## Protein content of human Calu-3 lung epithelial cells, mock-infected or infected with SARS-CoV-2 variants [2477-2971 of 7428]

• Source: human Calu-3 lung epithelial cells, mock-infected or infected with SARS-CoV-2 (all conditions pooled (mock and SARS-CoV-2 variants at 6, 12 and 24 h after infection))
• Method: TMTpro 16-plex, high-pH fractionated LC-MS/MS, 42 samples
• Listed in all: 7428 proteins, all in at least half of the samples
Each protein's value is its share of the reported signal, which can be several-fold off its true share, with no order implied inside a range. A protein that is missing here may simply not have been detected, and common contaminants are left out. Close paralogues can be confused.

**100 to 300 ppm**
Putative protein-lysine deacylase ABHD14B (ABHD14B); Long-chain-fatty-acid--CoA ligase 5 (ACSL5); Aftiphilin (AFTPH); Succinate-semialdehyde dehydrogenase, mitochondrial (ALDH5A1); AP-3 complex subunit sigma-1 (AP3S1); Amyloid beta precursor like protein 2 (APLP2); MICOS complex subunit MIC27 (APOOL); Aprataxin (APTX); Rho GDP-dissociation inhibitor 2 (ARHGDIB); AT-rich interactive domain-containing protein 1A (ARID1A); ADP-ribosylation factor-like protein 3 (ARL3); Armadillo repeat-containing protein 6 (ARMC6); ATPase inhibitor, mitochondrial (ATP5IF1); Probable phospholipid-transporting ATPase IIA (ATP9A); Apoptosis regulator BAX (BAX).
Golgi-resident adenosine 3',5'-bisphosphate 3'-phosphatase (BPNT2); Complement component 1 Q subcomponent-binding protein, mitochondrial (C1QBP); Splicing factor C9orf78 (C9orf78); Carbonic anhydrase 2 (CA2); Calmodulin-regulated spectrin-associated protein 1 (CAMSAP1); Caspase-8 (CASP8); Girdin (CCDC88A); G2/mitotic-specific cyclin-B1 (CCNB1); Cell division cycle protein 23 homolog (CDC23); Calcium and integrin-binding protein 1 (CIB1); Chloride intracellular channel protein 4 (CLIC4); Clathrin light chain A (CLTA); Cartilage-associated protein (CRTAP); Death-associated protein kinase 1 (DAPK1); Lipoamide acyltransferase component of branched-chain alpha-keto acid dehydrogenase complex, mitochondrial (DBT).
Probable ATP-dependent RNA helicase DDX47 (DDX47); ATP-dependent RNA helicase DHX8 (DHX8); Endoribonuclease Dicer (DICER1); DmX-like protein 1 (DMXL1); DnaJ homolog subfamily B member 2 (DNAJB2); DnaJ homolog subfamily C member 1 (DNAJC1); DnaJ homolog subfamily C member 11 (DNAJC11); General transcription and DNA repair factor IIH helicase subunit XPD (ERCC2); Enhancer of rudimentary homolog (ERH); ERI1 exoribonuclease 3 (ERI3); Junctional adhesion molecule A (F11R); Protein FAM83H (FAM83H); Ferrochelatase, mitochondrial (FECH); Fermitin family homolog 1 (FERMT1); Ribosome-releasing factor 2, mitochondrial (GFM2).
Glia maturation factor beta (GMFB); GPI-anchor transamidase component GPAA1 (GPAA1); General transcription factor 3C polypeptide 5 (GTF3C5); Hydroxyacylglutathione hydrolase, mitochondrial (HAGH); Histone deacetylase 2 (HDAC2); Hsp70-binding protein 1 (HSPBP1); 2-hydroxyacyl-CoA lyase 2 (ILVBL); Inositol monophosphatase 1 (IMPA1); Interferon-stimulated gene 20 kDa protein (ISG20); Integrin beta-6 (ITGB6); DNA/RNA-binding protein KIN17 (KIN); Lipase maturation factor 2 (LMF2); Phosphatidate phosphatase LPIN1 (LPIN1); E3 ubiquitin-protein ligase listerin (LTN1); Dual specificity mitogen-activated protein kinase kinase 2 (MAP2K2).
Mini-chromosome maintenance complex-binding protein (MCMBP); Microsomal glutathione S-transferase 1 (MGST1); Adenylyltransferase and sulfurtransferase MOCS3 (MOCS3); Large ribosomal subunit protein uL2m (MRPL2); Large ribosomal subunit protein mL40 (MRPL40); Myocardin-related transcription factor B (MRTFB); RNA-binding protein Musashi homolog 2 (MSI2); Bifunctional methylenetetrahydrofolate dehydrogenase/cyclohydrolase, mitochondrial (MTHFD2); Metaxin-1 (MTX1); Unconventional myosin-X (MYO10); Kinetochore protein NDC80 homolog (NDC80); Cytochrome c oxidase subunit NDUFA4 (NDUFA4); NADH dehydrogenase [ubiquinone] 1 alpha subcomplex subunit 6 (NDUFA6); Nucleolar complex protein 4 homolog (NOC4L); Nucleolar protein 10 (NOL10).
Glucocorticoid receptor (NR3C1); Origin recognition complex subunit 2 (ORC2); p21-activated protein kinase-interacting protein 1 (PAK1IP1); Palladin (PALLD); Lymphokine-activated killer T-cell-originated protein kinase (PBK); 3-phosphoinositide-dependent protein kinase 1 (PDPK1); Polyhomeotic-like protein 2 (PHC2); Urokinase-type plasminogen activator (PLAU); Plexin-A1 (PLXNA1); Pogo transposable element with ZNF domain (POGZ); DNA polymerase delta catalytic subunit (POLD1); Polymerase delta-interacting protein 2 (POLDIP2); DNA-directed RNA polymerase III subunit RPC1 (POLR3A); Suppressor of SWI4 1 homolog (PPAN); Serine/threonine-protein phosphatase 1 regulatory subunit 10 (PPP1R10).
Serine/threonine-protein phosphatase 2A 56 kDa regulatory subunit epsilon isoform (PPP2R5E); Calcineurin subunit B type 1 (PPP3R1); Serine/threonine-protein phosphatase 4 regulatory subunit 1 (PPP4R1); Proline-rich protein PRCC (PRCC); Protein arginine N-methyltransferase 3 (PRMT3); Phosphoribosyl pyrophosphate synthase-associated protein 1 (PRPSAP1); KH domain-containing RNA-binding protein QKI (QKI); Ras-related protein Rab-32 (RAB32); Rab-like protein 3 (RABL3); Ran-binding protein 3 (RANBP3); Replication factor C subunit 3 (RFC3); Receptor-interacting serine/threonine-protein kinase 1 (RIPK1); Small ribosomal subunit protein uS10 (RPS20); Ribosomal RNA processing protein 1 homolog A (RRP1); Serine--tRNA ligase, mitochondrial (SARS2).
Protein SEC13 homolog (SEC13); Protein sel-1 homolog 1 (SEL1L); Mitochondrial dicarboxylate carrier (SLC25A10); Solute carrier family 2, facilitated glucose transporter member 1 (SLC2A1); Synaptosomal-associated protein 29 (SNAP29); U2 small nuclear ribonucleoprotein B'' (SNRPB2); Sorting nexin-8 (SNX8); Syntaxin-4 (STX4); TBC1 domain family member 23 (TBC1D23); TBC1 domain family member 8B (TBC1D8B); Telomerase RNA component interacting RNase (TRIR); TELO2-interacting protein 1 homolog (TTI1); Gamma-taxilin (TXLNG); Ubiquitin-conjugating enzyme E2 Z (UBE2Z); Ubiquitin-protein ligase E3C (UBE3C).
UBX domain-containing protein 1 (UBXN1); Ubiquitin-fold modifier 1 (UFM1); U3 small nucleolar RNA-associated protein 18 homolog (UTP18); Protein virilizer homolog (VIRMA); WD repeat-containing protein 70 (WDR70); Pre-mRNA-splicing regulator WTAP (WTAP); YTH domain-containing family protein 3 (YTHDF3); Zinc fingers and homeoboxes protein 2 (ZHX2).

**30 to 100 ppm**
Angio-associated migratory cell protein (AAMP); Alanyl-tRNA editing protein Aarsd1 (AARSD1); L-aminoadipate-semialdehyde dehydrogenase-phosphopantetheinyl transferase (AASDHPPT); ATP-dependent translocase ABCB1 (ABCB1); Iron-sulfur clusters transporter ABCB7, mitochondrial (ABCB7); sn-1-specific diacylglycerol lipase ABHD11 (ABHD11); Abl interactor 1 (ABI1); Actin-binding LIM protein 3 (ABLIM3); 3-ketoacyl-CoA thiolase, peroxisomal (ACAA1); Acyl-CoA-binding domain-containing protein 5 (ACBD5).
Peroxisomal acyl-coenzyme A oxidase 3 (ACOX3); Adhesion G-protein coupled receptor G1 (ADGRG1); ADP-dependent glucokinase (ADPGK); S-adenosylhomocysteine hydrolase-like protein 1 (AHCYL1); Adenylate kinase isoenzyme 1 (AK1); A-kinase anchor protein 1, mitochondrial (AKAP1); A-kinase anchor protein 8 (AKAP8); A-kinase anchor protein 8-like (AKAP8L); Aldo-keto reductase family 1 member B10 (AKR1B10); Aldehyde dehydrogenase X, mitochondrial (ALDH1B1).
Dolichyl-phosphate beta-glucosyltransferase (ALG5); Rabankyrin-5 (ANKFY1); tRNA endonuclease ANKZF1 (ANKZF1); Apolipoprotein L1 (APOL1); Rho GTPase-activating protein 26 (ARHGAP26); Rho guanine nucleotide exchange factor 16 (ARHGEF16); Rho guanine nucleotide exchange factor 2 (ARHGEF2); ADP-ribosylation factor-like protein 8B (ARL8B); Ubiquitin-like modifier-activating enzyme ATG7 (ATG7); Atlastin-2 (ATL2).
Polyamine-transporting ATPase 13A3 (ATP13A3); ATP synthase F(0) complex subunit j, mitochondrial (ATP5MJ); V-type proton ATPase subunit S1 (ATP6AP1); Renin receptor (ATP6AP2); V-type proton ATPase subunit D (ATP6V1D); V-type proton ATPase subunit H (ATP6V1H); Copper-transporting ATPase 1 (ATP7A); Phospholipid-transporting ATPase IC (ATP8B1); Lipid droplet-regulating VLDL assembly factor AUP1 (AUP1); Tyrosine-protein kinase receptor UFO (AXL).
Bromodomain adjacent to zinc finger domain protein 1A (BAZ1A); Bromodomain adjacent to zinc finger domain protein 2A (BAZ2A); B-cell receptor-associated protein 29 (BCAP29); Breast cancer anti-estrogen resistance protein 1 (BCAR1); Biorientation of chromosomes in cell division protein 1-like 1 (BOD1L1); Basigin (BSG); TATA-binding protein-associated factor 172 (BTAF1); Protein Njmu-R1 (C17orf75); Calcium/calmodulin-dependent protein kinase type II subunit gamma (CAMK2G); Soluble calcium-activated nucleotidase 1 (CANT1).
Caspase recruitment domain-containing protein 11 (CARD11); Calcium-regulated heat-stable protein 1 (CARHSP1); Protein CASC3 (CASC3); Coiled-coil domain-containing protein 43 (CCDC43); Coiled-coil domain-containing protein 50 (CCDC50); Cyclin-K (CCNK); Vacuolar fusion protein CCZ1 homolog B (CCZ1B); Leukocyte surface antigen CD47 (CD47); Cyclin-dependent kinase 7 (CDK7); Centrin-2 (CETN2).
Chromodomain-helicase-DNA-binding protein 1-like (CHD1L); Charged multivesicular body protein 5 (CHMP5); Anamorsin (CIAPIN1); Protein CIP2A (CIP2A); CDGSH iron-sulfur domain-containing protein 2 (CISD2); Cytoskeleton-associated protein 2 (CKAP2); Putative lipid scramblase CLPTM1 (CLPTM1); Lipid scramblase CLPTM1L (CLPTM1L); Carboxymethylenebutenolidase homolog (CMBL); Protein canopy homolog 2 (CNPY2).
Collagen alpha-1(XII) chain (COL12A1); Coronin-7 (CORO7); Cytochrome c oxidase subunit 5A, mitochondrial (COX5A); Cytochrome c oxidase subunit 7A2-like, mitochondrial (COX7A2L); Cellular retinoic acid-binding protein 2 (CRABP2); CREB-binding protein (CREBBP); Casein kinase II subunit beta (CSNK2B); CTTNBP2 N-terminal-like protein (CTTNBP2NL); Spliceosome-associated protein CWC15 homolog (CWC15); Spliceosome-associated protein CWC27 homolog (CWC27).
CWF19-like protein 1 (CWF19L1); Deoxycytidine kinase (DCK); mRNA-decapping enzyme 1A (DCP1A); Dynactin subunit 4 (DCTN4); dCTP pyrophosphatase 1 (DCTPP1); L-xylulose reductase (DCXR); D-dopachrome decarboxylase (DDT); Probable ATP-dependent RNA helicase DDX20 (DDX20); 2-oxoadipate dehydrogenase complex component E1 (DHTKD1); Probable ATP-dependent RNA helicase DHX37 (DHX37).
Disks large-associated protein 4 (DLGAP4); DnaJ homolog subfamily B member 12 (DNAJB12); Nondiscriminating glutamyl-tRNA synthetase EARS2, mitochondrial (EARS2); Enoyl-CoA delta isomerase 1, mitochondrial (ECI1); Enhancer of mRNA-decapping protein 3 (EDC3); Polycomb protein EED (EED); Eukaryotic translation elongation factor 1 epsilon-1 (EEF1E1); Endonuclease/exonuclease/phosphatase family domain-containing protein 1 (EEPD1); Protein EFR3 homolog A (EFR3A); Translation initiation factor eIF2B subunit delta (EIF2B4).
Eukaryotic translation initiation factor 2D (EIF2D); Zinc phosphodiesterase ELAC protein 2 (ELAC2); Elongin-A (ELOA); ER membrane protein complex subunit 2 (EMC2); ER membrane protein complex subunit 8 (EMC8); Ribosomal RNA small subunit methyltransferase NEP1 (EMG1); Transcription and mRNA export factor ENY2 (ENY2); Epidermal growth factor receptor kinase substrate 8-like protein 3 (EPS8L3); General transcription and DNA repair factor IIH helicase/translocase subunit XPB (ERCC3); Endoplasmic reticulum-Golgi intermediate compartment protein 3 (ERGIC3).
ESF1 homolog (ESF1); Exosome complex component RRP42 (EXOSC7); Oxaloacetate tautomerase FAHD1, mitochondrial (FAHD1); Protein NOXP20 (FAM114A1); Protein FAM135A (FAM135A); Fanconi anemia group D2 protein (FANCD2); Fatty acyl-CoA reductase 1 (FAR1); FAST kinase domain-containing protein 2, mitochondrial (FASTKD2); Pre-mRNA 3'-end-processing factor FIP1 (FIP1L1); FAD synthase (FLAD1).
Ferritin heavy chain (FTH1); Gamma-aminobutyric acid receptor-associated protein-like 2 (GABARAPL2); Transcriptional repressor p66-alpha (GATAD2A); Glutamine amidotransferase-like class 1 domain-containing protein 3B, mitochondrial (GATD3B); Grancalcin (GCA); Gem-associated protein 4 (GEMIN4); Glomulin (GLMN); Cytokine-like nuclear factor N-PAC (GLYR1); GMP reductase 2 (GMPR2); Golgi phosphoprotein 3 (GOLPH3).
Glycerol-3-phosphate dehydrogenase 1-like protein (GPD1L); Glyoxylate reductase/hydroxypyruvate reductase (GRHPR); Glutamate-rich WD repeat-containing protein 1 (GRWD1); General transcription factor 3C polypeptide 3 (GTF3C3); GTP-binding protein 10 (GTPBP10); Histone H2A type 2-A (H2AC18); 2-hydroxyacyl-CoA lyase 1 (HACL1); HBS1-like protein (HBS1L); Holocytochrome c-type synthase (HCCS); Haloacid dehalogenase-like hydrolase domain-containing 5 (HDHD5).
HEAT repeat-containing protein 5B (HEATR5B); HIRA-interacting protein 3 (HIRIP3); HCLS1-binding protein 3 (HS1BP3); Heparan sulfate 2-O-sulfotransferase 1 (HS2ST1); Heat shock factor protein 1 (HSF1); Huntingtin (HTT); Intercellular adhesion molecule 1 (ICAM1); Interferon-induced protein 44 (IFI44); Interferon-induced protein with tetratricopeptide repeats 2 (IFIT2); Intraflagellar transport protein 27 homolog (IFT27).
Immunoglobulin-binding protein 1 (IGBP1); Insulin-like growth factor-binding protein 3 (IGFBP3); Inner centromere protein (INCENP); Integrator complex subunit 1 (INTS1); Integrator complex subunit 13 (INTS13); Integrin beta-5 (ITGB5); Protein IWS1 homolog (IWS1); Tyrosine-protein kinase JAK1 (JAK1); Histone acetyltransferase KAT8 (KAT8); Kelch repeat and BTB domain-containing protein 2 (KBTBD2).
Kinesin-like protein KIF14 (KIF14); Kinesin-like protein KIF3A (KIF3A); L-2-hydroxyglutarate dehydrogenase, mitochondrial (L2HGDH); Laminin subunit beta-2 (LAMB2); Leucine--tRNA ligase, mitochondrial (LARS2); Lysocardiolipin acyltransferase 1 (LCLAT1); Protein lin-7 homolog C (LIN7C); VIP36-like protein (LMAN2L); Endoplasmic reticulum junction formation protein lunapark (LNPK); Protein LRATD2 (LRATD2).
Latexin (LXN); Lysophospholipase-like protein 1 (LYPLAL1); Mitotic spindle assembly checkpoint protein MAD2A (MAD2L1); Mucosa-associated lymphoid tissue lymphoma translocation protein 1 (MALT1); Ensconsin (MAP7); Mitogen-activated protein kinase 9 (MAPK9); MAP kinase-activated protein kinase 3 (MAPKAPK3); MARCKS-related protein (MARCKSL1); Methyl-CpG-binding domain protein 2 (MBD2); Protein MEMO1 (MEMO1).
Methionine aminopeptidase 1 (METAP1); eEF1A lysine and N-terminal methyltransferase (METTL13); Methyltransferase-like 26 (METTL26); Microfibrillar-associated protein 1 (MFAP1); Monoglyceride lipase (MGLL); GATOR2 complex protein MIOS (MIOS); MMS19 nucleotide excision repair protein homolog (MMS19); Motile sperm domain-containing protein 2 (MOSPD2); Large ribosomal subunit protein uL22m (MRPL22); Large ribosomal subunit protein bL28m (MRPL28).
Large ribosomal subunit protein uL30m (MRPL30); Large ribosomal subunit protein mL38 (MRPL38); Small ribosomal subunit protein uS2m (MRPS2); Small ribosomal subunit protein mS34 (MRPS34); Small ribosomal subunit protein uS7m (MRPS7); Cytochrome c oxidase subunit 2 (MT-CO2); Mitochondrial carrier homolog 2 (MTCH2); Myotubularin-related protein 12 (MTMR12); c-Myc-binding protein (MYCBP); Inactive N-acetylated-alpha-linked acidic dipeptidase-like protein 2 (NAALADL2).
Nuclear cap-binding protein subunit 2 (NCBP2); Nuclear receptor coactivator 5 (NCOA5); Nicastrin (NCSTN); NADH dehydrogenase [ubiquinone] 1 alpha subcomplex subunit 12 (NDUFA12); NADH dehydrogenase [ubiquinone] 1 beta subcomplex subunit 5, mitochondrial (NDUFB5); NADH dehydrogenase [ubiquinone] 1 beta subcomplex subunit 6 (NDUFB6); NADH dehydrogenase [ubiquinone] iron-sulfur protein 8, mitochondrial (NDUFS8); Negative elongation factor A (NELFA); Neudesin (NENF); Nuclear factor NF-kappa-B p105 subunit (NFKB1).
Cysteine desulfurase (NFS1); NHS-like protein 3 (NHSL3); Notchless protein homolog 1 (NLE1); Ribosome biogenesis protein NOP53 (NOP53); Nuclear receptor-binding protein (NRBP1); Ribosome biogenesis protein NSA2 homolog (NSA2); Cytosolic purine 5'-nucleotidase (NT5C2); NEDD8 ultimate buster 1 (NUB1); Nucleoporin Nup37 (NUP37); Nucleoporin p58/p45 (NUP58).
Nuclear pore glycoprotein p62 (NUP62); Occludin (OCLN); Origin recognition complex subunit 3 (ORC3); Origin recognition complex subunit 4 (ORC4); Ubiquitin thioesterase otulin (OTULIN); Oxidation resistance protein 1 (OXR1); Polyadenylate-binding protein-interacting protein 1 (PAIP1); Serine/threonine-protein kinase PAK 4 (PAK4); Palmdelphin (PALMD); Peptidyl-glycine alpha-amidating monooxygenase (PAM).
Bifunctional 3'-phosphoadenosine 5'-phosphosulfate synthase 2 (PAPSS2); PRKC apoptosis WT1 regulator protein (PAWR); Prenylcysteine oxidase 1-like (PCYOX1L); [Pyruvate dehydrogenase [acetyl-transferring]]-phosphatase 1, mitochondrial (PDP1); Peroxisomal membrane protein PEX14 (PEX14); Membrane-associated progesterone receptor component 2 (PGRMC2); Serine/threonine-protein kinase N1 (PKN1); Pleckstrin-2 (PLEK2); Phosphomevalonate kinase (PMVK); Pyridoxine-5'-phosphate oxidase (PNPO).
DNA-directed RNA polymerases I and III subunit RPAC1 (POLR1C); DNA-directed RNA polymerase I subunit RPA43 (POLR1F); DNA-directed RNA polymerase I subunit RPA34 (POLR1G); DNA-directed RNA polymerases I, II, and III subunit RPABC3 (POLR2H); RING-type E3 ubiquitin-protein ligase PPIL2 (PPIL2); Inositol hexakisphosphate and diphosphoinositol-pentakisphosphate kinase 2 (PPIP5K2); Protein phosphatase 1B (PPM1B); Protein phosphatase inhibitor 2 (PPP1R2); Serine/threonine-protein phosphatase 2A regulatory subunit B'' subunit alpha (PPP2R3A); Serine/threonine-protein phosphatase 2A 56 kDa regulatory subunit alpha isoform (PPP2R5A).
Serine/threonine-protein phosphatase 4 regulatory subunit 2 (PPP4R2); Protein regulator of cytokinesis 1 (PRC1); Guanine nucleotide-exchange factor SEC12 (PREB); Prolyl endopeptidase-like (PREPL); Protein kinase C gamma type (PRKCG); Proteasome subunit beta type-6 (PSMB6); 26S proteasome non-ATPase regulatory subunit 9 (PSMD9); PSME3-interacting protein (PSME3IP1); Tyrosine-protein phosphatase non-receptor type 2 (PTPN2); Pseudouridine-5'-phosphatase (PUDP).
Pyrroline-5-carboxylate reductase 3 (PYCR3); Partner of Y14 and mago (PYM1); Dihydropteridine reductase (QDPR); Glutamyl-tRNA(Gln) amidotransferase subunit A, mitochondrial (QRSL1); Ras-related protein Rab-21 (RAB21); Ras-related protein Rab-22A (RAB22A); Rab GTPase-binding effector protein 1 (RABEP1); Rac GTPase-activating protein 1 (RACGAP1); RNA-binding protein 12B (RBM12B); Probable RNA-binding protein 19 (RBM19).
RNA-binding protein 34 (RBM34); RNA-binding motif, single-stranded-interacting protein 2 (RBMS2); RNA exonuclease 4 (REXO4); Rho-related GTP-binding protein RhoG (RHOG); Receptor-interacting serine/threonine-protein kinase 2 (RIPK2); Regulator of microtubule dynamics protein 1 (RMDN1); RING finger protein 214 (RNF214); Regulation of nuclear pre-mRNA domain-containing protein 1B (RPRD1B); Regulation of nuclear pre-mRNA domain-containing protein 2 (RPRD2); Small ribosomal subunit protein eS27 (RPS27).
RNA 3'-terminal phosphate cyclase (RTCA); SR-related and CTD-associated factor 4 (SCAF4); Secretory carrier-associated membrane protein 1 (SCAMP1); Secretory carrier-associated membrane protein 3 (SCAMP3); Saccharopine dehydrogenase-like oxidoreductase (SCCPDH); Signal peptidase complex catalytic subunit SEC11A (SEC11A); Protein transport protein Sec24B (SEC24B); Protein transport protein Sec24D (SEC24D); Splicing factor 3B subunit 4 (SF3B4); Sideroflexin-3 (SFXN3).
Serine hydroxymethyltransferase, cytosolic (SHMT1); Signal-induced proliferation-associated 1-like protein 3 (SIPA1L3); Neutral amino acid transporter B(0) (SLC1A5); Mitochondrial thiamine pyrophosphate carrier (SLC25A19); ADP/ATP translocase 3 (SLC25A6); Anion exchange protein 2 (SLC4A2); Sodium bicarbonate cotransporter 3 (SLC4A7); Large neutral amino acids transporter small subunit 1 (SLC7A5); SWI/SNF-related matrix-associated actin-dependent regulator of chromatin subfamily A member 2 (SMARCA2); Smoothelin (SMTN).
Vacuolar-sorting protein SNF8 (SNF8); Small nuclear ribonucleoprotein G (SNRPG); Beta-1-syntrophin (SNTB1); Sterol O-acyltransferase 1 (SOAT1); Ankyrin repeat domain-containing protein SOWAHC (SOWAHC); Msx2-interacting protein (SPEN); Mitochondrial inner membrane m-AAA protease component paraplegin (SPG7); Testican-2 (SPOCK2); SPRY domain-containing protein 4 (SPRYD4); Protein SPT2 homolog (SPTY2D1).
Spermidine synthase (SRM); Serine/arginine repetitive matrix protein 1 (SRRM1); Translocon-associated protein subunit alpha (SSR1); Translocon-associated protein subunit delta (SSR4); CMP-N-acetylneuraminate-beta-galactosamide-alpha-2,3-sialyltransferase 1 (ST3GAL1); Striatin-3 (STRN3); Striatin-4 (STRN4); Syntaxin-3 (STX3); Inactive C-alpha-formylglycine-generating enzyme 2 (SUMF2); Synaptojanin-2 (SYNJ2).
TGF-beta-activated kinase 1 and MAP3K7-binding protein 1 (TAB1); Protein TANC1 (TANC1); Serine/threonine-protein kinase TAO3 (TAOK3); Antigen peptide transporter 1 (TAP1); TBC1 domain family member 10A (TBC1D10A); TBC1 domain family member 24 (TBC1D24); Ribosome quality control complex subunit TCF25 (TCF25); THO complex subunit 5 (THOC5); THO complex subunit 6 (THOC6); TIP41-like protein (TIPRL).
Translation machinery-associated protein 7 (TMA7); Transmembrane protein 263 (TMEM263); Thioredoxin-related transmembrane protein 2 (TMX2); DNA topoisomerase 2-binding protein 1 (TOPBP1); Trafficking protein particle complex subunit 3 (TRAPPC3); Trafficking protein particle complex subunit 4 (TRAPPC4); Trafficking protein particle complex subunit 8 (TRAPPC8); Tripartite motif-containing protein 26 (TRIM26); Tripartite motif-containing protein 5 (TRIM5); Activating signal cointegrator 1 (TRIP4).
Thiosulfate sulfurtransferase (TST); Tetratricopeptide repeat protein 19, mitochondrial (TTC19); Tubulin beta-2A chain (TUBB2A); Tubulin beta-6 chain (TUBB6); Thymidine phosphorylase (TYMP); Ubiquitin-conjugating enzyme E2 H (UBE2H); Ubiquitin-conjugating enzyme E2 K (UBE2K); Ubiquitin-like protein 4A (UBL4A); Ufm1-specific protease 2 (UFSP2); Nucleolar pre-ribosomal-associated protein 1 (URB1).
Vesicle-associated membrane protein 7 (VAMP7); Deubiquitinating protein VCPIP1 (VCPIP1); Spermatogenesis-defective protein 39 homolog (VIPAS39); Vacuolar protein sorting-associated protein 4A (VPS4A); Vacuolar protein sorting-associated protein VTA1 homolog (VTA1); WW domain-binding protein 2 (WBP2); WD repeat-containing protein 43 (WDR43); ATPase WRNIP1 (WRNIP1); Xaa-Pro aminopeptidase 3 (XPNPEP3); Exportin-4 (XPO4).
Transcriptional repressor protein YY1 (YY1); Zinc finger CCCH domain-containing protein 7B (ZC3H7B); Zinc finger FYVE domain-containing protein 16 (ZFYVE16); DBIRD complex subunit ZNF326 (ZNF326); Zinc finger protein 512B (ZNF512B); Zinc finger protein 532 (ZNF532); Box C/D snoRNA protein 1 (ZNHIT6).